**Mus musculus Ribosomal RNA processing protein 36 homolog (Rrp36)**

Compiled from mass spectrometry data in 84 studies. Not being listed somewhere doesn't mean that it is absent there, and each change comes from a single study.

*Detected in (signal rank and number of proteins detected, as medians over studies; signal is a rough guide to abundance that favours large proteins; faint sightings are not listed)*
Th17 cells  #1600 of 6000 (1 study)
CGR8 cells  #1600 of 6000 (1 study)
activated CD4+ T cells  #1500 of 4400 (1 study)
bone marrow inflammatory monocytes  #2400 of 6700 (1 study)
IMG microglial cells  #2900 of 8300 (1 study)
hepatocytes  #2700 of 5300 (2 studies, 2100 to 3400)
naive CD4+ T cells  #2400 of 3800 (1 study)
LLC cells  #2900 of 5500 (1 study)
embryonic stem cells  #3100 of 6200 (12 studies, middle half 2800 to 3800)
retina  #2700 of 4600 (2 studies, 2500 to 2900)
BMA3.1A7 cells  #3000 of 5500 (1 study)
head  #3100 of 5800 (1 study)
gastruloids  #3000 of 5500 (1 study)
embryo  #3000 of 5400 (2 studies, 2500 to 3500)
mIMCD-3 cells  #2900 of 4700 (1 study)
pancreatic cancer cells  #3600 of 7100 (1 study)
late 2-cell embryo  #3200 of 5200 (2 studies, 3100 to 3400)
hepatoma cells  #4100 of 8600 (1 study)
fibroblasts  #3600 of 6400 (2 studies, 2300 to 5000)
CD4+ T cells  #3900 of 7200 (4 studies, 2900 to 4900)
CD8+ T cells  #3900 of 7100 (7 studies, 2900 to 4300)
T cells  #4000 of 7400 (1 study)
embryonic fibroblasts  #4000 of 7300 (6 studies, 2800 to 5500)
marginal zone B cells  #3300 of 4900 (1 study)
splenic marginal zone B cells  #3300 of 4900 (1 study)
MII oocytes  #3500 of 5200 (2 studies, 3400 to 3500)
B16-F10 cells  #4200 of 7400 (1 study)
E0771 cells  #3800 of 6000 (1 study)
pancreatic cancer organoids  #3500 of 5100 (1 study)
blood progenitor cells  #4500 of 8300 (1 study)
NIH-3T3 cells  #4100 of 6800 (2 studies, 4000 to 4200)
anterior presomitic mesoderm  #4300 of 7500 (1 study)
Th2 cells  #4300 of 7200 (2 studies, 3900 to 4700)
cancer-associated fibroblasts  #3800 of 5500 (1 study)
B cells  #4000 of 6000 (1 study)
somites  #4600 of 7500 (1 study)
posterior presomitic mesoderm  #4500 of 7400 (1 study)
spleen  #4700 of 7600 (2 studies, 3100 to 6300)
pluripotent stem cells  #4600 of 7000 (1 study)
activated B cells  #4900 of 7800 (2 studies, 3900 to 5800)
colon epithelial cells  #4900 of 7700 (1 study)
BV-2 cells  #4700 of 7100 (2 studies, 3900 to 5500)
ML-1 cells  #4700 of 7100 (1 study)
microglia  #4700 of 7000 (1 study)
mast cells  #4600 of 6600 (1 study)
muscle stem cells  #4700 of 6900 (1 study)
spermatocytes  #4800 of 7000 (1 study)

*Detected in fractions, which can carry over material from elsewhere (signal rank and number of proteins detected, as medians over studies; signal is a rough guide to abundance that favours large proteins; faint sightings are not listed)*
embryonic stem cells, acid-extracted histones  #310 of 1200 (1 study)
embryonic stem cells, chromatin  #570 of 3500 (4 studies, 440 to 1700)
pluripotent stem cells, chromatin  #940 of 5600 (1 study)
embryonic stem cells, nucleus  #1100 of 4900 (2 studies, 800 to 1300)

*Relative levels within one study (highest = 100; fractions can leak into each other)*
blastocyst 100, morula 23, 8-cell embryo 21, late 2-cell embryo 18, down to late 1-cell embryo 15
fractions of neural stem cells: nucleus 100, whole 30, cytosol 28

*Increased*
primary CD4+ T cells from mice transduced with an empty vector | CD3/CD28 activation for 24 h vs non-stimulated, empty vector | 1.5x (n=4)
primary CD4+ T cells from mice transduced with an empty vector | CD3/CD28 activation for 48 h vs non-stimulated, empty vector | 1.5x (n=4)
EpCAM+ colonic epithelial cells sorted from distal colon of C57BL/6 mice | CRM12 C. rodentium-attached cells (6 dpi) vs uninfected | 1.4x (n=3)
in vitro activated cytotoxic T lymphocytes from mouse, maintained in IL-2 | Usp30 knockout vs wild type, IL-2 maintained | 1.6x (n=4)
in vitro activated cytotoxic T lymphocytes from mouse, maintained in IL-2 | Usp30 knockout vs wild type, both restimulated with anti-CD3 for 4.5 h | 1.8x (n=4)
in vitro activated cytotoxic T lymphocytes from mouse, maintained in IL-2 | Usp30 knockout vs wild type, both restimulated with anti-CD3 for 4.5 h plus cycloheximide | 2x (n=4)
mouse embryonic fibroblasts and early iPSC colonies during reprogramming with Yamanaka factors | CYLD-deficient vs wild-type, day 4 of reprogramming | 2.4x (n=3)
mouse embryonic stem cells (E14TG2a) differentiated towards epiblast-like cells | 72 h of epiblast-like cell induction vs untreated | 1.6x (n=4)
intestinal epithelial cells isolated from the colon of mice | wild-type Citrobacter rodentium infection vs uninfected | 2.4x (n=2)
sorted male germ cells from mouse testis | early pachytene vs zygotene spermatocytes | 2x (n=3)

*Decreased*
EpCAM+ colonic epithelial cells sorted from distal colon of C57BL/6 mice | C. rodentium-attached vs non-attached cells, wild-type infection at 6 dpi | 1.8x (n=3)
EpCAM+ colonic epithelial cells sorted from distal colon of C57BL/6 mice | C. rodentium-attached vs non-attached cells, CRM12 infection at 6 dpi | 1.6x (n=3)
mouse macrophages in culture | Neisseria OMVs (50 µg/mL, 24 h) vs PBS | 2.9x (n=3)
cultured primary mouse mast cells | IgE, IL-4 and IL-33 vs untreated | 2x (n=4)
primary hepatocytes isolated from liver of adult male C57BL/6NTac mice and 2D-cultured vs liver of adult male C57BL/6NTac mice | 24 h 2D culture of primary hepatocytes vs whole liver | 1.7x (n=8)
sorted male germ cells from mouse testis | zygotene vs leptotene spermatocytes | 5.5x (n=3)

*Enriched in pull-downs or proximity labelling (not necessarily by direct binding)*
EU-RNA click-chemistry pull-downs from mouse embryonic stem cells | EU-labelled vs no-EU control, 6 h of NANOG degradation | quantified only in EU 6 h (n=3)

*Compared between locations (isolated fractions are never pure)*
Mus musculus nuclear extract | kidney vs liver, ZT7 | 1.7x lower (n=3)
mouse neural stem cells | nucleus vs whole cell input | 3.3x higher (n=4)
mouse neural stem cells | nucleus vs cytosol | 3.5x higher (n=4)

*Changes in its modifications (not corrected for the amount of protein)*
S66 phosphorylation (Q3UFY0): mouse Ba/F3 pro-B cells expressing JAK2 | ruxolitinib and EPO vs EPO alone, wild-type JAK2 | 1.6x higher (n=4)